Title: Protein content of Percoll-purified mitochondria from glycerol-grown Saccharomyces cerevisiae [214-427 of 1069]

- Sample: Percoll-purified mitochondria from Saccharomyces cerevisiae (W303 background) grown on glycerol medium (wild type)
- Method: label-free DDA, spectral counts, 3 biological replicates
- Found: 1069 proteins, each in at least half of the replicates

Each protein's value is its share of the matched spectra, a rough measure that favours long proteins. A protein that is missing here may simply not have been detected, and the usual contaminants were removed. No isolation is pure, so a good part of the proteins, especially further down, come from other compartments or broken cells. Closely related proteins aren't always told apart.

SDH4 (Succinate dehydrogenase [ubiquinone] cytochrome b small subunit, mitochondrial) [P37298]: 0.13%, known location: mitochondrion; MTF2 (Mitochondrial translation factor 2) [P10849]: 0.13%, known location: mitochondrion; COX20 (Cytochrome c oxidase assembly protein COX20, mitochondrial) [Q04935]: 0.13%, known location: mitochondrion; SAM50 (Sorting assembly machinery 50 kDa subunit) [P53969]: 0.12%, known location: mitochondrion; AIM45 (Probable electron transfer flavoprotein subunit alpha, mitochondrial) [Q12480]: 0.12%, known location: mitochondrion; MRPL10 (Large ribosomal subunit protein uL15m) [P36520]: 0.12%, known location: mitochondrion; MSR1 (Arginine--tRNA ligase, mitochondrial) [P38714]: 0.12%, known location: mitochondrion; MRPL23 (Large ribosomal subunit protein uL13m) [Q12487]: 0.12%, known location: mitochondrion; MPM1 (Mitochondrial peculiar membrane protein 1) [P40364]: 0.12%, known location: mitochondrion; CPR3 (Peptidyl-prolyl cis-trans isomerase C, mitochondrial) [P25719]: 0.12%, known location: mitochondrion; TCD2 (tRNA threonylcarbamoyladenosine dehydratase 2) [P36101]: 0.12%, known location: mitochondrion; LSP1 (Sphingolipid long chain base-responsive protein LSP1) [Q12230]: 0.12%, known location: cytoplasm and cell cortex; TOM40 (Mitochondrial import receptor subunit TOM40) [P23644]: 0.12%, known location: mitochondrion; MIC27 (MICOS complex subunit MIC27) [P50945]: 0.12%, known location: mitochondrion; ODC1 (Mitochondrial 2-oxodicarboxylate carrier 1) [Q03028]: 0.12%, known location: mitochondrion; ADH1 (Alcohol dehydrogenase 1) [P00330]: 0.12%, known location: cytoplasm; FMP41 (Oxaloacetate tautomerase FMP41, mitochondrial) [P53889]: 0.12%, known location: mitochondrion; AIM17 (Probable oxidoreductase AIM17) [P23180]: 0.12%, known location: mitochondrion; RRF1 (Ribosome-recycling factor, mitochondrial) [P38771]: 0.12%, known location: mitochondrion; MRX9 (MIOREX complex component 9) [Q07349]: 0.12%, known location: mitochondrion; PET112 (Glutamyl-tRNA(Gln) amidotransferase subunit B, mitochondrial) [P33893]: 0.12%, known location: mitochondrion; TIM23 (Mitochondrial import inner membrane translocase subunit TIM23) [P32897]: 0.12%, known location: mitochondrion.
ARH1 (Probable NADPH:adrenodoxin oxidoreductase, mitochondrial) [P48360]: 0.12%, known location: mitochondrion; MGR1 (Mitochondrial inner membrane i-AAA protease supercomplex subunit MGR1) [P25573]: 0.12%, known location: mitochondrion; EHD3 (Small ribosomal subunit protein mS47) [P28817]: 0.12%, known location: mitochondrion; IBA57 (Iron-sulfur cluster assembly factor IBA57, mitochondrial) [P47158]: 0.12%, known location: mitochondrion; AGC1 (Mitochondrial aspartate-glutamate transporter AGC1) [Q12482]: 0.12%, known location: mitochondrion; CCM1 (Mitochondrial 15S rRNA processing factor CCM1) [P48237]: 0.12%, known location: mitochondrion; HSC82 (ATP-dependent molecular chaperone HSC82) [P15108]: 0.11%, known location: cytoplasm and mitochondrion; MIC12 (MICOS complex subunit MIC12) [P38341]: 0.11%, known location: mitochondrion; MRPL19 (Large ribosomal subunit protein uL11m) [P53875]: 0.11%, known location: mitochondrion; COX2 (Cytochrome c oxidase subunit 2) [P00410]: 0.11%, known location: mitochondrion; MSK1 (Lysine--tRNA ligase, mitochondrial) [P32048]: 0.11%, known location: mitochondrion; AEP2 (ATPase expression protein 2, mitochondrial) [P22136]: 0.11%, known location: mitochondrion; CIT3 (Citrate synthase 3, mitochondrial) [P43635]: 0.11%, known location: mitochondrion; ATP11 (Protein ATP11, mitochondrial) [P32453]: 0.11%, known location: mitochondrion; ACT1 (Actin) [P60010]: 0.11%, known location: cytoplasm and cytoskeleton; ENO2 (Enolase 2) [P00925]: 0.11%, known location: cytoplasm; TIM10 (Mitochondrial import inner membrane translocase subunit TIM10) [P87108]: 0.11%, known location: mitochondrion; HER2 (Glutamyl-tRNA(Gln) amidotransferase subunit A, mitochondrial) [Q03557]: 0.11%, known location: mitochondrion; ATP10 (Mitochondrial ATPase complex subunit ATP10) [P18496]: 0.11%, known location: mitochondrion; TOM71 (Protein TOM71) [P38825]: 0.11%, known location: mitochondrion; PSD1 (Phosphatidylserine decarboxylase proenzyme 1, mitochondrial) [P39006]: 0.11%, known location: mitochondrion and lipid droplet; DIC1 (Mitochondrial dicarboxylate transporter) [Q06143]: 0.11%, known location: mitochondrion.
TCM62 (Mitochondrial chaperone TCM62) [P38228]: 0.11%, known location: mitochondrion; PET127 (Putative mitochondrial translation system component PET127) [P32606]: 0.11%, known location: mitochondrion; MDL1 (ATP-dependent permease MDL1, mitochondrial) [P33310]: 0.11%, known location: mitochondrion; MCY1 (Putative mitochondrial cysteine synthase) [P53206]: 0.11%, known location: mitochondrion; CYC3 (Holocytochrome-c synthase) [P06182]: 0.11%, known location: mitochondrion; AYR1 (NADPH-dependent 1-acyldihydroxyacetone phosphate reductase) [P40471]: 0.11%, known location: lipid droplet and mitochondrion; MRPS18 (Small ribosomal subunit protein uS11m) [P42847]: 0.11%, known location: mitochondrion; LAP3 (Cysteine proteinase 1, mitochondrial) [Q01532]: 0.11%, known location: cytoplasm and mitochondrion; CBP2 (Cytochrome B pre-mRNA-processing protein 2) [P03874]: 0.11%, known location: mitochondrion; MRPS8 (Small ribosomal subunit protein uS8m) [Q03799]: 0.11%, known location: mitochondrion; POS5 (NADH kinase POS5, mitochondrial) [Q06892]: 0.11%, known location: mitochondrion; MRPL20 (Large ribosomal subunit protein mL58) [P22354]: 0.11%, known location: mitochondrion; PET54 (Protein PET54) [P10834]: 0.1%, known location: mitochondrion; RCF1 (Respiratory supercomplex factor 1, mitochondrial) [Q03713]: 0.1%, known location: mitochondrion; MBA1 (Inner membrane mitoribosome receptor MBA1, mitochondrial) [P38300]: 0.1%, known location: mitochondrion; BCS1 (Mitochondrial chaperone BCS1) [P32839]: 0.1%, known location: mitochondrion; MRPL13 (Large ribosomal subunit protein mL50) [Q02204]: 0.1%, known location: mitochondrion; KAR2 (Endoplasmic reticulum chaperone BiP) [P16474]: 0.1%, known location: endoplasmic reticulum; MSM1 (Methionine--tRNA ligase, mitochondrial) [P22438]: 0.1%, known location: mitochondrion; SLM5 (Asparagine--tRNA ligase, mitochondrial) [P25345]: 0.1%, known location: mitochondrion; BNA3 (Probable kynurenine--oxoglutarate transaminase BNA3) [P47039]: 0.1%, known location: cytoplasm and mitochondrion; FSF1 (Sideroflexin FSF1) [Q12029]: 0.1%, known location: mitochondrion.
TCD1 (tRNA threonylcarbamoyladenosine dehydratase 1) [P38756]: 0.1%, known location: mitochondrion; ARG5,6 (Protein ARG5,6, mitochondrial) [Q01217]: 0.1%, known location: mitochondrion; MRPL44 (Large ribosomal subunit protein mL53) [P19956]: 0.1%, known location: mitochondrion; NUC1 (Mitochondrial nuclease) [P08466]: 0.1%, known location: mitochondrion; UGO1 (Mitochondrial fusion and transport protein UGO1) [Q03327]: 0.1%, known location: mitochondrion; SHY1 (Cytochrome oxidase assembly protein SHY1) [P53266]: 0.1%, known location: mitochondrion; MRP21 (Small ribosomal subunit protein bS21m) [P38175]: 0.1%, known location: mitochondrion; DIA4 (Serine--tRNA ligase, mitochondrial) [P38705]: 0.099%, known location: mitochondrion; MGM101 (Mitochondrial genome maintenance protein MGM101) [P32787]: 0.099%, known location: mitochondrion; TOM20 (Mitochondrial import receptor subunit TOM20) [P35180]: 0.099%, known location: mitochondrion; MSP1 (Outer mitochondrial transmembrane helix translocase) [P28737]: 0.099%, known location: mitochondrion and peroxisome; YNL247W (Cysteine--tRNA ligase) [P53852]: 0.098%; NCP1 (NADPH--cytochrome P450 reductase) [P16603]: 0.097%, known location: endoplasmic reticulum and mitochondrion; ATP25 (ATPase synthesis protein 25, mitochondrial) [Q03153]: 0.097%, known location: mitochondrion; IMG1 (Large ribosomal subunit protein bL19m) [P25626]: 0.096%, known location: mitochondrion; GEP3 (Genetic interactor of prohibitins 3, mitochondrial) [Q08622]: 0.096%, known location: mitochondrion; PNT1 (Pentamidine resistance factor, mitochondrial) [P38969]: 0.096%, known location: mitochondrion; COX15 (Heme A synthase COX15) [P40086]: 0.096%, known location: mitochondrion; AIM18 (Altered inheritance of mitochondria protein 18, mitochondrial) [P38884]: 0.096%, known location: mitochondrion; MEF2 (Ribosome-releasing factor 2, mitochondrial) [P39677]: 0.095%, known location: mitochondrion; MSE1 (Glutamate--tRNA ligase, mitochondrial) [P48525]: 0.094%, known location: mitochondrion; MRS1 (Mitochondrial RNA-splicing protein MRS1) [P07266]: 0.094%, known location: mitochondrion.
RSM26 (Small ribosomal subunit protein mS42) [P47141]: 0.094%, known location: mitochondrion; MRPL7 (Large ribosomal subunit protein uL5m) [P36519]: 0.093%, known location: mitochondrion; COQ11 (MIOREX complex component 2) [Q05892]: 0.092%, known location: mitochondrion; AIM46 (Altered inheritance of mitochondria protein 46, mitochondrial) [P38885]: 0.092%, known location: mitochondrion; GPM1 (Phosphoglycerate mutase 1) [P00950]: 0.092%, known location: cytoplasm and mitochondrion; AIM36 (Altered inheritance of mitochondria protein 36, mitochondrial) [Q03798]: 0.092%, known location: mitochondrion; CDC19 (Pyruvate kinase 1) [P00549]: 0.092%; RPL3 (Large ribosomal subunit protein uL3) [P14126]: 0.092%, known location: cytoplasm; ATP20 (ATP synthase subunit g, mitochondrial) [Q12233]: 0.091%, known location: mitochondrion; PIC2 (Mitochondrial phosphate carrier protein 2) [P40035]: 0.091%, known location: mitochondrion; COQ8 (Atypical kinase COQ8, mitochondrial) [P27697]: 0.091%, known location: mitochondrion; PDI1 (Protein disulfide-isomerase) [P17967]: 0.091%, known location: endoplasmic reticulum; YMC1 (Mitochondrial glycine transporter YMC1) [P32331]: 0.09%, known location: mitochondrion; MGR3 (Mitochondrial inner membrane i-AAA protease supercomplex subunit MGR3) [Q04472]: 0.09%, known location: mitochondrion; FIS1 (Mitochondrial fission 1 protein) [P40515]: 0.088%, known location: mitochondrion; ICP55 (Intermediate cleaving peptidase 55) [P40051]: 0.088%, known location: nucleus and mitochondrion; PKP1 ([Pyruvate dehydrogenase (acetyl-transferring)] kinase 1, mitochondrial) [P40530]: 0.088%, known location: mitochondrion; YKR070W (Mitochondrial hydrolase YKR070W) [P36151]: 0.088%, known location: mitochondrion; TIM11 (ATP synthase subunit e, mitochondrial) [P81449]: 0.087%, known location: mitochondrion; ISD11 (Protein ISD11) [Q6Q560]: 0.087%, known location: mitochondrion; MAM33 (Mitochondrial acidic protein MAM33) [P40513]: 0.087%, known location: mitochondrion; ACC1 (Acetyl-CoA carboxylase) [Q00955]: 0.087%, known location: cytoplasm and endoplasmic reticulum.
MRPL11 (Large ribosomal subunit protein uL10m) [P36521]: 0.086%, known location: mitochondrion; YLF2 (Obg-like ATPase homolog) [P38746]: 0.085%, known location: mitochondrion; DUG1 (Cys-Gly metallodipeptidase DUG1) [P43616]: 0.084%, known location: cytoplasm and mitochondrion; YMR31 (Alpha-ketoglutarate dehydrogenase subunit 4, mitochondrial) [P19955]: 0.083%, known location: mitochondrion; MHR1 (Large ribosomal subunit protein mL67) [Q06630]: 0.083%, known location: nucleus and mitochondrion; MRP2 (Small ribosomal subunit protein uS14m) [P10663]: 0.083%, known location: mitochondrion; FMP46 (Putative redox protein FMP46, mitochondrial) [P36141]: 0.082%, known location: mitochondrion; IMG2 (Large ribosomal subunit protein mL49) [P25642]: 0.082%, known location: mitochondrion; RIM2 (Mitochondrial pyrimidine nucleotide transporter RIM2) [P38127]: 0.082%, known location: mitochondrion; GRX5 (Monothiol glutaredoxin-5, mitochondrial) [Q02784]: 0.082%, known location: mitochondrion; YEF3 (Elongation factor 3A) [P16521]: 0.082%, known location: cytoplasm and cytosol; ECM31 (3-methyl-2-oxobutanoate hydroxymethyltransferase) [P38122]: 0.081%; YPR011C (Uncharacterized mitochondrial carrier YPR011C) [Q12251]: 0.081%, known location: mitochondrion; AAT1 (Aspartate aminotransferase, mitochondrial) [Q01802]: 0.081%, known location: mitochondrion; MCP2 (ABC1 family protein MCP2) [Q06567]: 0.081%, known location: mitochondrion; ATP14 (ATP synthase subunit H, mitochondrial) [Q12349]: 0.081%, known location: mitochondrion; DSS1 (Exoribonuclease II, mitochondrial) [P39112]: 0.081%, known location: mitochondrion; MRP20 (Large ribosomal subunit protein uL23m) [P32387]: 0.08%, known location: mitochondrion; GCV3 (Glycine cleavage system H protein, mitochondrial) [P39726]: 0.08%, known location: mitochondrion; ALA1 (Alanine--tRNA ligase, mitochondrial) [P40825]: 0.08%, known location: cytoplasm and mitochondrion; NDE2 (External NADH-ubiquinone oxidoreductase 2, mitochondrial) [Q07500]: 0.08%, known location: mitochondrion; AI1 (Putative COX1/OXI3 intron 1 protein) [P03875]: 0.079%, known location: mitochondrion.
PIL1 (Sphingolipid long chain base-responsive protein PIL1) [P53252]: 0.079%, known location: lipid droplet; MRX12 (MIOREX complex component 12) [P47084]: 0.079%, known location: mitochondrion; PTC7 (Protein phosphatase 2C homolog 7, mitochondrial) [P38797]: 0.079%, known location: mitochondrion; TAZ1 (Tafazzin) [Q06510]: 0.078%, known location: mitochondrion; ATP15 (ATP synthase subunit epsilon, mitochondrial) [P21306]: 0.078%, known location: mitochondrion; SUV3 (ATP-dependent RNA helicase SUV3, mitochondrial) [P32580]: 0.078%, known location: mitochondrion; CAT5 (5-demethoxyubiquinone hydroxylase, mitochondrial) [P41735]: 0.078%, known location: mitochondrion; MNP1 (Large ribosomal subunit protein bL12m) [P53163]: 0.078%, known location: mitochondrion; MRPL36 (Large ribosomal subunit protein bL31m) [P36531]: 0.078%, known location: mitochondrion; CPR1 (Peptidyl-prolyl cis-trans isomerase) [P14832]: 0.078%, known location: cytoplasm and nucleus; MMT2 (Mitochondrial metal transporter 2) [Q08970]: 0.077%, known location: mitochondrion; AIM23 (Altered inheritance of mitochondria protein 23, mitochondrial) [P47015]: 0.077%, known location: mitochondrion; AIM39 (Altered inheritance of mitochondria protein 39, mitochondrial) [Q08223]: 0.077%, known location: mitochondrion; RPL4A (Large ribosomal subunit protein uL4A) [P10664]: 0.077%, known location: cytoplasm and nucleus; MSW1 (Tryptophan--tRNA ligase, mitochondrial) [P04803]: 0.076%, known location: mitochondrion; CYT2 (Holocytochrome-c1 synthase) [Q00873]: 0.076%, known location: mitochondrion; PET100 (Protein PET100, mitochondrial) [P38958]: 0.076%, known location: mitochondrion; COX9 (Cytochrome c oxidase subunit 9, mitochondrial) [P07255]: 0.076%, known location: mitochondrion; MSS2 (Protein MSS2, mitochondrial) [P40990]: 0.076%, known location: mitochondrion; VMA2 (V-type proton ATPase subunit B) [P16140]: 0.076%, known location: vacuole; YPL109C (ABC1 family protein YPL109C, mitochondrial) [Q02981]: 0.075%, known location: mitochondrion; SAM37 (Sorting assembly machinery 37 kDa subunit) [P50110]: 0.075%, known location: mitochondrion.
HFD1 (Fatty aldehyde dehydrogenase HFD1) [Q04458]: 0.074%, known location: lipid droplet and mitochondrion; RDL2 (Thiosulfate sulfurtransferase RDL2, mitochondrial) [Q08742]: 0.074%, known location: mitochondrion; TAM41 (Phosphatidate cytidylyltransferase, mitochondrial) [P53230]: 0.074%, known location: mitochondrion; MRPL25 (Large ribosomal subunit protein mL59) [P23369]: 0.073%, known location: mitochondrion; TIF1 (ATP-dependent RNA helicase eIF4A) [P10081]: 0.073%, known location: cytoplasm; NAT2 (Putative N-terminal acetyltransferase 2) [P37293]: 0.072%, known location: cytoplasm; CDC48 (Cell division control protein 48) [P25694]: 0.072%, known location: microsome and endoplasmic reticulum; TOM22 (Mitochondrial import receptor subunit TOM22) [P49334]: 0.072%, known location: mitochondrion; TUM1 (Thiosulfate sulfurtransferase TUM1) [Q08686]: 0.072%, known location: mitochondrion and cytoplasm; YOR022C (Probable phospholipase YOR022C, mitochondrial) [Q12204]: 0.072%, known location: mitochondrion; MET7 (Folylpolyglutamate synthase) [Q08645]: 0.072%, known location: mitochondrion and cytoplasm; AIM32 (Altered inheritance of mitochondria protein 32) [Q04689]: 0.071%; MRPL27 (Large ribosomal subunit protein mL41) [P36526]: 0.071%, known location: mitochondrion; ASC1 (Small ribosomal subunit protein RACK1) [P38011]: 0.071%, known location: cytoplasm; RPL7A (Large ribosomal subunit protein uL30A) [P05737]: 0.071%, known location: cytoplasm; FMP30 (N-acyl-phosphatidylethanolamine-hydrolyzing phospholipase D, mitochondrial) [Q02883]: 0.07%, known location: mitochondrion; MTG2 (GTPase MTG2, mitochondrial) [P38860]: 0.07%, known location: mitochondrion; MIC19 (MICOS complex subunit MIC19) [P43594]: 0.069%, known location: mitochondrion; BNA4 (Kynurenine 3-monooxygenase) [P38169]: 0.069%, known location: mitochondrion; MDV1 (Mitochondrial division protein 1) [P47025]: 0.069%, known location: mitochondrion; MRP17 (Small ribosomal subunit protein bS6m) [P28778]: 0.068%, known location: mitochondrion; COA1 (Cytochrome c oxidase assembly factor 1) [P40452]: 0.068%, known location: mitochondrion.
FMP52 (Protein FMP52, mitochondrial) [P40008]: 0.068%, known location: mitochondrion; HTS1 (Histidine--tRNA ligase, mitochondrial) [P07263]: 0.068%, known location: cytoplasm and mitochondrion; YGR021W (Probable transcriptional regulatory protein HAH1) [P53212]: 0.067%, known location: mitochondrion; TOM5 (Mitochondrial import receptor subunit TOM5) [P80967]: 0.067%, known location: mitochondrion; CBP4 (Assembly factor CBP4) [P37267]: 0.067%, known location: mitochondrion; YOR131C (Uncharacterized hydrolase YOR131C) [Q12486]: 0.067%, known location: cytoplasm and nucleus; GEM1 (Mitochondrial Rho GTPase 1) [P39722]: 0.067%, known location: mitochondrion; MRP49 (Large ribosomal subunit protein mL61) [P32388]: 0.067%, known location: mitochondrion; MIC10 (MICOS complex subunit MIC10) [Q96VH5]: 0.067%, known location: mitochondrion; MRF1 (Peptide chain release factor 1, mitochondrial) [P30775]: 0.066%, known location: mitochondrion; QCR8 (Cytochrome b-c1 complex subunit 8, mitochondrial) [P08525]: 0.066%, known location: mitochondrion; PET309 (Mitochondrial COX1 translation regulator PET309) [P32522]: 0.066%, known location: mitochondrion; COQ4 (Ubiquinone biosynthesis protein COQ4, mitochondrial) [O13525]: 0.064%, known location: mitochondrion; TRZ1 (Ribonuclease Z) [P36159]: 0.064%, known location: cytoplasm and nucleus; SDH7 (Succinate dehydrogenase assembly factor 3, mitochondrial) [Q04401]: 0.064%, known location: mitochondrion; LAP2 (Leucine aminopeptidase 2) [Q10740]: 0.064%, known location: cytoplasm and nucleus; ERV1 (Mitochondrial FAD-linked sulfhydryl oxidase ERV1) [P27882]: 0.064%, known location: mitochondrion; MRPL15 (Large ribosomal subunit protein mL57) [P36523]: 0.064%, known location: mitochondrion; MRX1 (MIOREX complex component 1) [P40050]: 0.064%, known location: mitochondrion; TES1 (Peroxisomal acyl-coenzyme A thioester hydrolase 1) [P41903]: 0.064%, known location: peroxisome; ALD6 (Magnesium-activated aldehyde dehydrogenase, cytosolic) [P54115]: 0.064%, known location: cytoplasm; ATP16 (ATP synthase subunit delta, mitochondrial) [Q12165]: 0.064%, known location: mitochondrion.
RPS4B (Small ribosomal subunit protein eS4B) [P0CX36]: 0.064%, known location: cytoplasm; SOV1 (Protein SOV1, mitochondrial) [Q04748]: 0.063%, known location: mitochondrion; JAC1 (J-type co-chaperone JAC1, mitochondrial) [P53193]: 0.063%, known location: mitochondrion; FMC1 (ATP synthase assembly factor FMC1, mitochondrial) [P40491]: 0.063%, known location: mitochondrion; AEP1 (ATPase expression protein 1, mitochondrial) [P32493]: 0.063%, known location: mitochondrion; HXT6 (High-affinity hexose transporter HXT6) [P39003]: 0.063%, known location: membrane; PAM16 (Mitochondrial import inner membrane translocase subunit TIM16) [P42949]: 0.063%, known location: mitochondrion; RPS3 (Small ribosomal subunit protein uS3) [P05750]: 0.063%, known location: cytoplasm; DPM1 (Dolichol-phosphate mannosyltransferase) [P14020]: 0.062%, known location: endoplasmic reticulum; ATP17 (ATP synthase subunit f, mitochondrial) [Q06405]: 0.062%, known location: mitochondrion; MTF1 (Mitochondrial transcription factor 1) [P14908]: 0.061%, known location: mitochondrion; MRPL49 (Large ribosomal subunit protein bL21m) [P40858]: 0.061%, known location: mitochondrion; GEP7 (Genetic interactor of prohibitin 7, mitochondrial) [P53171]: 0.061%, known location: mitochondrion; MSH1 (DNA mismatch repair protein MSH1, mitochondrial) [P25846]: 0.06%, known location: mitochondrion; SOD1 (Superoxide dismutase [Cu-Zn]) [P00445]: 0.059%, known location: cytoplasm and mitochondrion; RSM19 (Small ribosomal subunit protein uS19m) [P53733]: 0.059%, known location: mitochondrion.